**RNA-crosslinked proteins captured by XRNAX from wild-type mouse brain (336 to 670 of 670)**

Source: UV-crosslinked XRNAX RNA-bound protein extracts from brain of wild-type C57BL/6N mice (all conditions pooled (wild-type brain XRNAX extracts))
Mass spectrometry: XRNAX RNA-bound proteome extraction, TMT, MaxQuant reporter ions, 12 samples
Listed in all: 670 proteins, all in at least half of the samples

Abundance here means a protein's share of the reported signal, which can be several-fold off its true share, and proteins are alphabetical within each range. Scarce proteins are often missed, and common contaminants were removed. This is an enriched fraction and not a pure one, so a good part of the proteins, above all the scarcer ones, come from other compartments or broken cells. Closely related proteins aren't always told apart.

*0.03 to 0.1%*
Acan, Aggrecan core protein: annotated in: secreted and extracellular space
Add1, Alpha-adducin: annotated in: cytoplasm and cytoskeleton
Atp2a2, Sarcoplasmic/endoplasmic reticulum calcium ATPase 2: annotated in: endoplasmic reticulum and sarcoplasmic reticulum membrane
Atp2b2, Plasma membrane calcium-transporting ATPase 2: annotated in: cell membrane and apical cell membrane
Atp6ap1, V-type proton ATPase subunit S1: annotated in: endoplasmic reticulum and cytoplasmic vesicle
Atp6v1h, V-type proton ATPase subunit H: annotated in: cytoplasmic vesicle and clathrin-coated vesicle membrane
Cntn1, Contactin-1: annotated in: cell membrane
Ctnna2, Catenin alpha-2: annotated in: cell membrane and cytoplasm
Cycs, Cytochrome c, somatic: annotated in: mitochondrion
Ddx3x/D1Pas1, ATP-dependent RNA helicase DDX3X: annotated in: cell membrane and nucleus
Eif3j1/Eif3j2, Eukaryotic translation initiation factor 3 subunit J-A: annotated in: cytoplasm
Eps15, Epidermal growth factor receptor substrate 15: annotated in: cytoplasm and cell membrane
Fkbp2, Peptidyl-prolyl cis-trans isomerase FKBP2: annotated in: endoplasmic reticulum
Ftl1, Ferritin light chain 1: annotated in: cytoplasm and cytoplasmic vesicle
Gak, Cyclin-G-associated kinase: annotated in: cytoplasm and perinuclear region
Gpc5, Glypican-5: annotated in: cell membrane and secreted
Gpi, Glucose-6-phosphate isomerase: annotated in: cytoplasm and secreted
Gstm1, Glutathione S-transferase Mu 1: annotated in: cytoplasm
Kif3a, Kinesin-like protein KIF3A: annotated in: cytoplasm and cytoskeleton
Lsm14a, Protein LSM14 homolog A: annotated in: cytoplasm and p-body
Map1s, Microtubule-associated protein 1S: annotated in: nucleus and cytoplasm
Marcks, Myristoylated alanine-rich C-kinase substrate: annotated in: cell membrane and cytoplasm
Mdh1, Malate dehydrogenase, cytoplasmic: annotated in: cytoplasm and cytosol
Mtx2, Metaxin-2: annotated in: mitochondrion
Ncstn, Nicastrin: annotated in: membrane and cytoplasmic vesicle membrane
Ndrg2, Protein NDRG2: annotated in: cytoplasm and perinuclear region
Nsf, Vesicle-fusing ATPase: annotated in: cytoplasm
Opcml, Opioid binding protein/cell adhesion molecule-like
Park7, Parkinson disease protein 7 homolog: annotated in: cell membrane and cytoplasm
Pdlim5, PDZ and LIM domain protein 5: annotated in: postsynaptic density and presynapse
Pebp1, Phosphatidylethanolamine-binding protein 1: annotated in: cytoplasm
Pkm, Pyruvate kinase PKM: annotated in: cytoplasm and nucleus
Pkp4, Plakophilin-4: annotated in: cell junction and desmosome
Plcb1, 1-phosphatidylinositol 4,5-bisphosphate phosphodiesterase beta-1: annotated in: nucleus and cytoplasm
Prdx1, Peroxiredoxin-1: annotated in: cytoplasm
Prdx2, Peroxiredoxin-2: annotated in: cytoplasm
Pspc1, Paraspeckle component 1: annotated in: nucleus and nucleolus
Pum1, Pumilio homolog 1: annotated in: cytoplasm and p-body
Pygb, Glycogen phosphorylase, brain form
Rack1, Small ribosomal subunit protein RACK1: annotated in: cell membrane and cytoplasm
Rap1gap, Rap1 GTPase-activating protein 1: annotated in: Golgi
Rpl18a, Large ribosomal subunit protein eL20: annotated in: cytoplasm
Rps16, Small ribosomal subunit protein uS9: annotated in: cytoplasm and nucleus
Rps23, Small ribosomal subunit protein uS12: annotated in: cytoplasm and cytosol
Rps8, Small ribosomal subunit protein eS8: annotated in: cytoplasm and membrane
Safb, Scaffold attachment factor B1: annotated in: nucleus
Setd1a, Histone-lysine N-methyltransferase SETD1A: annotated in: nucleus and chromosome
Shank1, SH3 and multiple ankyrin repeat domains protein 1: annotated in: cytoplasm and synapse
Slc1a2, Excitatory amino acid transporter 2: annotated in: cell membrane
Slc25a11, Mitochondrial 2-oxoglutarate/malate carrier protein: annotated in: mitochondrion
Sncb, Beta-synuclein: annotated in: cytoplasm
Srrt, Serrate RNA effector molecule homolog: annotated in: nucleus and nucleoplasm
Tex264, Testis-expressed protein 264 homolog: annotated in: endoplasmic reticulum and cytoplasmic vesicle
Ubap2l, Ubiquitin-associated protein 2-like: annotated in: nucleus and chromosome
Uqcrc2, Cytochrome b-c1 complex subunit 2, mitochondrial: annotated in: mitochondrion
Uqcrfs1, Cytochrome b-c1 complex subunit Rieske, mitochondrial: annotated in: mitochondrion
Vdac2, Non-selective voltage-gated ion channel VDAC2: annotated in: mitochondrion and membrane
Yars1, Tyrosine--tRNA ligase, cytoplasmic: annotated in: cytoplasm and nucleus

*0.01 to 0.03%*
Ago2, Protein argonaute-2: annotated in: cytoplasm and p-body
Aimp1, Aminoacyl tRNA synthase complex-interacting multifunctional protein 1: annotated in: nucleus and cytoplasm
Aldh18a1, Delta-1-pyrroline-5-carboxylate synthase: annotated in: mitochondrion
Aldh6a1, Methylmalonate-semialdehyde/malonate-semialdehyde dehydrogenase [acylating], mitochondrial: annotated in: mitochondrion
Ap2a1, AP-2 complex subunit alpha-1: annotated in: cell membrane and membrane
Arfgap1, ADP-ribosylation factor GTPase-activating protein 1: annotated in: cytoplasm and Golgi
Arglu1, Arginine and glutamate-rich protein 1: annotated in: nucleus and chromosome
Atp1b3, Sodium/potassium-transporting ATPase subunit beta-3: annotated in: apical cell membrane and basolateral cell membrane
C1qbp, Complement component 1 Q subcomponent-binding protein, mitochondrial: annotated in: mitochondrion and nucleus
Calcoco1, Calcium-binding and coiled-coil domain-containing protein 1: annotated in: cytoplasm and nucleus
Canx, Calnexin: annotated in: endoplasmic reticulum and mitochondrion
Caprin1, Caprin-1: annotated in: cytoplasm and cytoplasmic ribonucleoprotein granule
Ccar1, Cell division cycle and apoptosis regulator protein 1: annotated in: cytoplasm and perinuclear region
Cdc42bpa, Serine/threonine-protein kinase MRCK alpha: annotated in: cytoplasm and cell projection
Cfdp1, Craniofacial development protein 1: annotated in: chromosome and centromere
Cirbp, Cold-inducible RNA-binding protein: annotated in: nucleus and nucleoplasm
Cnn3, Calponin-3
Col1a2, Collagen alpha-2(I) chain: annotated in: secreted and extracellular space
Cul7, Cullin-7: annotated in: cytoplasm and cytoskeleton
Dbn1, Drebrin
Dmxl1, DmX-like protein 1
Dsp, Desmoplakin: annotated in: cell junction and desmosome
Dync1i2, Cytoplasmic dynein 1 intermediate chain 2: annotated in: cytoplasm and cytoskeleton
Eef1g, Elongation factor 1-gamma
Eif2s2, Eukaryotic translation initiation factor 2 subunit 2: annotated in: cytoplasm and cytosol
Eif4g1, Eukaryotic translation initiation factor 4 gamma 1: annotated in: cytoplasm and nucleus
Eif4h, Eukaryotic translation initiation factor 4H: annotated in: cytoplasm and perinuclear region
Epdr1, Mammalian ependymin-related protein 1: annotated in: lysosome and secreted
Fh, Fumarate hydratase, mitochondrial: annotated in: mitochondrion and cytoplasm
Flna, Filamin-A: annotated in: cytoplasm and cell cortex
Fmr1, Fragile X messenger ribonucleoprotein 1: annotated in: cytoplasm and cytoplasmic ribonucleoprotein granule
Gcc2, GRIP and coiled-coil domain-containing protein 2: annotated in: cytoplasm and Golgi
Gdpd2, Glycerophosphoinositol inositolphosphodiesterase GDPD2: annotated in: cell membrane and cytoplasm
Git2, ARF GTPase-activating protein GIT2
Gnb1, Guanine nucleotide-binding protein G(I)/G(S)/G(T) subunit beta-1
Gpc1, Glypican-1: annotated in: cell membrane and endosome
H4c1, Histone H4: annotated in: nucleus and chromosome
Habp4, Intracellular hyaluronan-binding protein 4: annotated in: nucleus and cytoplasm
Hdgfl2, Hepatoma-derived growth factor-related protein 2: annotated in: cytoplasm and nucleus
Hist1h2af/H2aj/H2ac15/…, Histone H2A type 1-F: annotated in: nucleus and chromosome
Hnrnpdl, Heterogeneous nuclear ribonucleoprotein D-like: annotated in: nucleus and cytoplasm
Immt, MICOS complex subunit Mic60: annotated in: mitochondrion
Ipo9, Importin-9: annotated in: cytoplasm and nucleus
Iqsec1, IQ motif and SEC7 domain-containing protein 1: annotated in: cytoplasm and nucleus
Kpnb1, Importin subunit beta-1: annotated in: cytoplasm and nucleus
Lama2, Laminin subunit alpha-2: annotated in: secreted and extracellular space
Lasp1, LIM and SH3 domain protein 1: annotated in: cytoplasm and cell cortex
Lnpep, Leucyl-cystinyl aminopeptidase: annotated in: cell membrane and endomembrane system
Lsamp, Limbic system-associated membrane protein: annotated in: cell membrane
M6pr, Cation-dependent mannose-6-phosphate receptor: annotated in: lysosome
Madd, MAP kinase-activating death domain protein: annotated in: cell membrane and cytoplasm
Map4k4, Mitogen-activated protein kinase kinase kinase kinase 4: annotated in: cytoplasm
Mfap1b/Mfap1a, Microfibrillar-associated protein 1B: annotated in: nucleus
Mrpl13, Large ribosomal subunit protein uL13m: annotated in: mitochondrion
Mrpl22, Large ribosomal subunit protein uL22m: annotated in: mitochondrion
Mrpl41, Large ribosomal subunit protein mL41: annotated in: mitochondrion
Mrps30, Large ribosomal subunit protein mL65: annotated in: mitochondrion
Msi1, RNA-binding protein Musashi homolog 1: annotated in: cytoplasm and nucleus
Msi2, RNA-binding protein Musashi homolog 2: annotated in: cytoplasm
Mtdh, Protein LYRIC: annotated in: endoplasmic reticulum and nucleus
Mtss1, Protein MTSS 1: annotated in: cytoplasm and cytoskeleton
Mtss2, Protein MTSS 2: annotated in: cytoplasm and cell projection
Myo1b, Unconventional myosin-Ib
Nasp, Nuclear autoantigenic sperm protein: annotated in: cytoplasm and nucleus
Ncan, Neurocan core protein: annotated in: secreted
Ncdn, Neurochondrin: annotated in: cytoplasm and cytosol
Nfib, Nuclear factor 1 B-type: annotated in: nucleus
Nrdc, Nardilysin: annotated in: mitochondrion and cell projection
Nrgn, Neurogranin: annotated in: cytoplasm and synapse
Nrxn3, Neurexin-3: annotated in: presynaptic cell membrane
Numa1, Nuclear mitotic apparatus protein 1: annotated in: nucleus and nucleoplasm
Osbpl6, Oxysterol-binding protein-related protein 6: annotated in: nucleus and cytoplasm
Pccb, Propionyl-CoA carboxylase beta chain, mitochondrial: annotated in: mitochondrion
Pcm1, Pericentriolar material 1 protein: annotated in: cytoplasm and cytoskeleton
Pfkm, ATP-dependent 6-phosphofructokinase, muscle type: annotated in: cytoplasm and cell projection
Ppp2r2a, Serine/threonine-protein phosphatase 2A 55 kDa regulatory subunit B alpha isoform
Prdx4, Peroxiredoxin-4: annotated in: cytoplasm and endoplasmic reticulum
Psmd2, 26S proteasome non-ATPase regulatory subunit 2
Ptbp3, Polypyrimidine tract-binding protein 3
Purb, Transcriptional regulator protein Pur-beta: annotated in: nucleus
Rab2a, Ras-related protein Rab-2A: annotated in: endoplasmic reticulum and melanosome
Rab3a, Ras-related protein Rab-3A: annotated in: cytoplasm and cytosol
Rai14, Ankycorbin: annotated in: cytoplasm and cytoskeleton
Rbfox2/Rbfox1, RNA binding protein fox-1 homolog 2: annotated in: nucleus and cytoplasm
Rbm4b/Rbm4, RNA-binding protein 4B: annotated in: nucleus and nucleolus
Rcn2, Reticulocalbin-2: annotated in: endoplasmic reticulum
Rhoa, Transforming protein RhoA: annotated in: cell membrane and cytoplasm
Rock1, Rho-associated protein kinase 1: annotated in: cytoplasm and cytoskeleton
Rpl13, Large ribosomal subunit protein eL13: annotated in: cytoplasm
Rpl15, Large ribosomal subunit protein eL15: annotated in: cytoplasm
Rpl21, Large ribosomal subunit protein eL21: annotated in: cytoplasm and cytosol
Rpl23a, Large ribosomal subunit protein uL23: annotated in: cytoplasm and nucleus
Rpl24, Large ribosomal subunit protein eL24: annotated in: cytoplasm
Rpl27, Large ribosomal subunit protein eL27: annotated in: cytoplasm and cytosol
Rpl30, Large ribosomal subunit protein eL30: annotated in: cytoplasm
Rpl32, Large ribosomal subunit protein eL32: annotated in: cytoplasm
Rpl34, Large ribosomal subunit protein eL34: annotated in: cytoplasm and cytosol
Rpl35a, Large ribosomal subunit protein eL33: annotated in: cytoplasm
Rpl9, Large ribosomal subunit protein uL6: annotated in: cytoplasm
Rplp0, Large ribosomal subunit protein uL10: annotated in: nucleus and cytoplasm
Rpn1, Dolichyl-diphosphooligosaccharide--protein glycosyltransferase subunit 1: annotated in: endoplasmic reticulum
Rps12, Small ribosomal subunit protein eS12: annotated in: nucleus and nucleolus
Rps17, Small ribosomal subunit protein eS17: annotated in: cytoplasm and nucleus
Rps4x, Small ribosomal subunit protein eS4: annotated in: cytoplasm and nucleus
Rps5, Small ribosomal subunit protein uS7: annotated in: cytoplasm and nucleus
Sars1, Serine--tRNA ligase, cytoplasmic: annotated in: cytoplasm and nucleus
Sec61b, Protein transport protein Sec61 subunit beta: annotated in: endoplasmic reticulum
Sirpa, Tyrosine-protein phosphatase non-receptor type substrate 1: annotated in: membrane
Slc12a2, Solute carrier family 12 member 2: annotated in: basolateral cell membrane
Slc17a7, Vesicular glutamate transporter 1: annotated in: cytoplasmic vesicle and secretory vesicle
Slc2a1, Solute carrier family 2, facilitated glucose transporter member 1: annotated in: cell membrane and photoreceptor inner segment
Slc38a3, Sodium-coupled neutral amino acid transporter 3: annotated in: cell membrane and basolateral cell membrane
Slc3a2, Amino acid transporter heavy chain SLC3A2: annotated in: apical cell membrane and cell membrane
Slc6a9, Sodium- and chloride-dependent glycine transporter 1: annotated in: cell membrane
Slirp, SRA stem-loop-interacting RNA-binding protein, mitochondrial: annotated in: mitochondrion and nucleus
Smarce1, SWI/SNF-related matrix-associated actin-dependent regulator of chromatin subfamily E member 1: annotated in: nucleus
Snrpg, Small nuclear ribonucleoprotein G: annotated in: cytoplasm and cytosol
Son, Protein SON: annotated in: nucleus
Spag9, C-Jun-amino-terminal kinase-interacting protein 4: annotated in: cytoplasm and perinuclear region
Srrm1, Serine/arginine repetitive matrix protein 1: annotated in: nucleus
Srsf11, Serine and arginine-rich splicing factor 11
Stip1, Stress-induced-phosphoprotein 1: annotated in: cytoplasm and nucleus
Sub1, Activated RNA polymerase II transcriptional coactivator p15: annotated in: nucleus
Suclg1, Succinate--CoA ligase [ADP/GDP-forming] subunit alpha, mitochondrial: annotated in: mitochondrion
Sv2a, Synaptic vesicle glycoprotein 2A: annotated in: presynapse and cytoplasmic vesicle
Sv2b, Synaptic vesicle glycoprotein 2B: annotated in: cytoplasmic vesicle and secretory vesicle
Syn1, Synapsin-1: annotated in: synapse and Golgi
Tcp1, T-complex protein 1 subunit alpha: annotated in: cytoplasm and cytosol
Tia1, Cytotoxic granule associated RNA binding protein TIA1: annotated in: nucleus and cytoplasm
Tpr, Nucleoprotein TPR: annotated in: nucleus and nuclear pore complex
Trappc12, Trafficking protein particle complex subunit 12: annotated in: endoplasmic reticulum and nucleus
Ttbk1, Tau-tubulin kinase 1: annotated in: cytoplasm
Tubb3, Tubulin beta-3 chain: annotated in: cytoplasm and cytoskeleton
Ubr4, E3 ubiquitin-protein ligase UBR4: annotated in: cytoplasm and cytoskeleton
Ubr5, E3 ubiquitin-protein ligase UBR5: annotated in: nucleus and cytoplasm
Ubxn7, UBX domain-containing protein 7: annotated in: nucleus
Uggt1, UDP-glucose:glycoprotein glucosyltransferase 1: annotated in: endoplasmic reticulum
Ythdc1, YTH domain-containing protein 1: annotated in: nucleus

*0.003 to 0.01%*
Acot7, Cytosolic acyl coenzyme A thioester hydrolase: annotated in: cytoplasm and cytosol
Actn1, Alpha-actinin-1: annotated in: cytoplasm and cytoskeleton
Actn4, Alpha-actinin-4: annotated in: nucleus and cytoplasm
Adam22, Disintegrin and metalloproteinase domain-containing protein 22: annotated in: cell membrane and cell projection
Add3, Gamma-adducin: annotated in: cytoplasm and cytoskeleton
Aldh1a1, Aldehyde dehydrogenase 1A1: annotated in: cytoplasm and cytosol
Anxa5, Annexin A5
Ap2s1, AP-2 complex subunit sigma: annotated in: cell membrane and membrane
Atxn2, Ataxin-2: annotated in: cytoplasm
Cab39, Calcium-binding protein 39: annotated in: cytoplasm
Cacna2d1, Voltage-dependent calcium channel subunit alpha-2/delta-1: annotated in: membrane and cell membrane
Capza2, F-actin-capping protein subunit alpha-2
Ccdc47, PAT complex subunit CCDC47: annotated in: endoplasmic reticulum and rough endoplasmic reticulum membrane
Chtop, Chromatin target of PRMT1 protein: annotated in: nucleus and nucleolus
Ckmt1, Creatine kinase U-type, mitochondrial: annotated in: mitochondrion
Cntnap1, Contactin-associated protein 1: annotated in: membrane and cell junction
Ctnnb1, Catenin beta-1: annotated in: cytoplasm and nucleus
D430041D05Rik, RIKEN cDNA D430041D05 gene
Dazap1, DAZ-associated protein 1: annotated in: cytoplasm and nucleus
Ddx1, ATP-dependent RNA helicase DDX1: annotated in: nucleus and cytoplasm
Ddx5, Probable ATP-dependent RNA helicase DDX5: annotated in: nucleus and nucleolus
Dhx9, ATP-dependent RNA helicase A: annotated in: nucleus and nucleoplasm
Dnm1, Dynamin-1
Eif4a2, Eukaryotic initiation factor 4A-II
Eif4b, Eukaryotic translation initiation factor 4B
Epb41, Protein 4.1: annotated in: nucleus and cytoplasm
Farsa, Phenylalanine--tRNA ligase alpha subunit: annotated in: cytoplasm
Fbl, rRNA 2'-O-methyltransferase fibrillarin: annotated in: nucleus and nucleolus
Gab1, GRB2-associated-binding protein 1
Got1, Aspartate aminotransferase, cytoplasmic: annotated in: cytoplasm
Gria2, Glutamate receptor 2: annotated in: cell membrane and postsynaptic cell membrane
Idh3b, Isocitrate dehydrogenase
Ilf2, Interleukin enhancer-binding factor 2: annotated in: nucleus and nucleolus
Iqsec2, IQ motif and SEC7 domain-containing protein 2: annotated in: cytoplasm
Itgav, Integrin alpha-V: annotated in: cell membrane and cell junction
Itgb5, Integrin beta-5: annotated in: cell membrane
Khdrbs1, KH domain-containing, RNA-binding, signal transduction-associated protein 1: annotated in: nucleus and cytoplasm
Ldhb, L-lactate dehydrogenase B chain: annotated in: cytoplasm and mitochondrion
Leo1, RNA polymerase-associated protein LEO1: annotated in: nucleus
Letm1, Mitochondrial proton/calcium exchanger protein: annotated in: mitochondrion
Lrrc57, Leucine-rich repeat-containing protein 57: annotated in: membrane
Lrrc59, Leucine-rich repeat-containing protein 59: annotated in: microsome membrane and endoplasmic reticulum
Luc7l3, Luc7-like protein 3: annotated in: nucleus
Mapk8ip3, C-Jun-amino-terminal kinase-interacting protein 3: annotated in: cytoplasm and Golgi
Mprip, Myosin phosphatase Rho-interacting protein
Msh2, DNA mismatch repair protein Msh2: annotated in: nucleus and chromosome
Mtch2, Mitochondrial carrier homolog 2: annotated in: mitochondrion
Myo5a, Unconventional myosin-Va
Nfasc, Neurofascin: annotated in: cell membrane
Nomo1, BOS complex subunit NOMO1: annotated in: endoplasmic reticulum
Nrxn1, Neurexin-1: annotated in: presynaptic cell membrane
Nt5c3b, 7-methylguanosine phosphate-specific 5'-nucleotidase: annotated in: cytoplasm
Pa2g4, Proliferation-associated protein 2G4: annotated in: cytoplasm and nucleus
Parp12, Protein mono-ADP-ribosyltransferase PARP12: annotated in: nucleus and Golgi
Pcnt, Pericentrin: annotated in: cytoplasm and cytoskeleton
Pdgfrb, Platelet-derived growth factor receptor beta: annotated in: cell membrane and cytoplasmic vesicle
Phka1, Phosphorylase b kinase regulatory subunit alpha, skeletal muscle isoform: annotated in: cell membrane
Ppp1r2, Protein phosphatase inhibitor 2
Prp4k, Serine/threonine-protein kinase PRP4 homolog: annotated in: nucleus and chromosome
Rab11b/Rab11a, Ras-related protein Rab-11B: annotated in: recycling endosome membrane and cytoplasmic vesicle
Rab1a, Ras-related protein Rab-1A: annotated in: Golgi and endoplasmic reticulum
Rbm28, RNA-binding protein 28: annotated in: nucleus and nucleolus
Rpl10/Rpl10l, Large ribosomal subunit protein uL16: annotated in: cytoplasm
Rpl18, Large ribosomal subunit protein eL18: annotated in: cytoplasm and cytosol
Rpl31, Large ribosomal subunit protein eL31: annotated in: cytoplasm
Rpl37a, Large ribosomal subunit protein eL43: annotated in: cytoplasm
Rps26, Small ribosomal subunit protein eS26: annotated in: cytoplasm and cytosol
Rundc3a, RUN domain-containing protein 3A
Sf3b1, Splicing factor 3B subunit 1: annotated in: nucleus
Shfl, Shiftless antiviral inhibitor of ribosomal frameshifting protein homolog: annotated in: cytoplasm and nucleus
Slc6a5, Sodium- and chloride-dependent glycine transporter 2: annotated in: cell membrane
Snd1, Staphylococcal nuclease domain-containing protein 1: annotated in: cytoplasm and nucleus
Srpk2, SRSF protein kinase 2: annotated in: cytoplasm and nucleus
Syngr3, Synaptogyrin-3: annotated in: cytoplasmic vesicle and secretory vesicle
Synrg, Synergin gamma: annotated in: cytoplasm and cytosol
Sypl1, Synaptophysin-like protein 1: annotated in: cytoplasmic vesicle membrane and melanosome
Tagln, Transgelin: annotated in: cytoplasm
Taok1, Serine/threonine-protein kinase TAO1: annotated in: cytoplasm
Tecr, Very-long-chain enoyl-CoA reductase: annotated in: endoplasmic reticulum
Tmem132b, Transmembrane protein 132B
Uchl1, Ubiquitin carboxyl-terminal hydrolase isozyme L1: annotated in: cytoplasm and endoplasmic reticulum
Vcp, Transitional endoplasmic reticulum ATPase: annotated in: cytoplasm and cytosol
Washc2, WASH complex subunit 2: annotated in: early endosome membrane and cell membrane
Wnk1, Serine/threonine-protein kinase WNK1: annotated in: cytoplasm and nucleus
Yap1, Transcriptional coactivator YAP1: annotated in: cytoplasm and nucleus
Zc3h7b, Zinc finger CCCH type containing 7B
Znf326, DBIRD complex subunit ZNF326: annotated in: nucleus

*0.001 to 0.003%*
Anxa6, Annexin A6: annotated in: cytoplasm and melanosome
Ap1b1, AP-1 complex subunit beta-1: annotated in: cytoplasmic vesicle and clathrin-coated vesicle membrane
Arpc1a, Actin-related protein 2/3 complex subunit 1A: annotated in: cytoplasm and cytoskeleton
Atp2b1, Plasma membrane calcium-transporting ATPase 1: annotated in: cell membrane and basolateral cell membrane
Brd9, Bromodomain-containing protein 9: annotated in: nucleus
Brms1l, Breast cancer metastasis-suppressor 1-like protein: annotated in: nucleus
Cast, Calpastatin
Cep170b, Centrosomal protein of 170 kDa protein B: annotated in: cytoplasm and cytoskeleton
Dpysl5, Dihydropyrimidinase-related protein 5: annotated in: cytoplasm
Dync1h1, Cytoplasmic dynein 1 heavy chain 1: annotated in: cytoplasm and cytoskeleton
Eml4, Echinoderm microtubule-associated protein-like 4: annotated in: cytoplasm and cytoskeleton
Hyou1, Hypoxia up-regulated protein 1: annotated in: endoplasmic reticulum
Luc7l2, Putative RNA-binding protein Luc7-like 2: annotated in: nucleus and nucleoplasm
Mdh2, Malate dehydrogenase, mitochondrial: annotated in: mitochondrion
Mtco1, Cytochrome c oxidase subunit 1: annotated in: mitochondrion
Mtfr1l, Mitochondrial fission regulator 1-like: annotated in: mitochondrion
Mybbp1a, Myb-binding protein 1A: annotated in: nucleus and nucleolus
Ndufa7, NADH dehydrogenase [ubiquinone] 1 alpha subcomplex subunit 7: annotated in: mitochondrion
Prkra, Interferon-inducible double-stranded RNA-dependent protein kinase activator A: annotated in: cytoplasm and perinuclear region
Rbm10, RNA-binding protein 10: annotated in: nucleus
Rpl27a, Large ribosomal subunit protein uL15: annotated in: cytoplasm
Sh3gl1, Endophilin-A2: annotated in: cytoplasm and early endosome membrane
Slc4a10, Sodium-driven chloride bicarbonate exchanger: annotated in: basolateral cell membrane and apical cell membrane
Slc7a14, Solute carrier family 7 member 14: annotated in: lysosome
Sorl1, Sortilin-related receptor: annotated in: Golgi and endosome membrane
Srgap2, SLIT-ROBO Rho GTPase-activating protein 2: annotated in: cell membrane and cell projection
Srsf10, Serine/arginine-rich splicing factor 10: annotated in: nucleus
Taf15, TAF15 RNA polymerase II, TATA box binding protein (TBP)-associated factor
Vcan, Versican core protein: annotated in: secreted and extracellular space
Vdac1, Non-selective voltage-gated ion channel VDAC1: annotated in: mitochondrion and cell membrane

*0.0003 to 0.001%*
Abcf1, ATP-binding cassette sub-family F member 1: annotated in: cytoplasm and nucleus
Abcf2, ATP-binding cassette sub-family F member 2
Aco2, Aconitate hydratase, mitochondrial: annotated in: mitochondrion
Akr1c14, 3-alpha-hydroxysteroid dehydrogenase type 1
Atp6v1a, V-type proton ATPase catalytic subunit A: annotated in: cytoplasm and cytosol
Bsn, Protein bassoon: annotated in: cytoplasm and presynaptic active zone
Calb1, Calbindin
Camk2a, Calcium/calmodulin-dependent protein kinase type II subunit alpha: annotated in: cytoplasm and synapse
Ckap5, Cytoskeleton-associated protein 5: annotated in: cytoplasm and cytoskeleton
Eno2, Gamma-enolase: annotated in: cytoplasm and cell membrane
Hsph1, Heat shock protein 105 kDa: annotated in: cytoplasm and nucleus
Inpp1, Inositol polyphosphate 1-phosphatase
Itpr1, Inositol 1,4,5-trisphosphate-gated calcium channel ITPR1: annotated in: endoplasmic reticulum and cytoplasmic vesicle
Lamb1, Laminin subunit beta-1: annotated in: secreted and extracellular space
Mical3, [F-actin]-monooxygenase MICAL3: annotated in: cytoplasm and cell cortex
Rpl10a, Large ribosomal subunit protein uL1: annotated in: cytoplasm
Rplp2, Large ribosomal subunit protein P2
Rps19, Small ribosomal subunit protein eS19: annotated in: cytoplasm and nucleus
Sgip1, SH3-containing GRB2-like protein 3-interacting protein 1: annotated in: membrane and clathrin-coated pit
Wdr1, WD repeat-containing protein 1: annotated in: cytoplasm and cytoskeleton

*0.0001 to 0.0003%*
Acsf2, Medium-chain acyl-CoA ligase ACSF2, mitochondrial: annotated in: mitochondrion
Eif5a, Eukaryotic translation initiation factor 5A-1: annotated in: cytoplasm and nucleus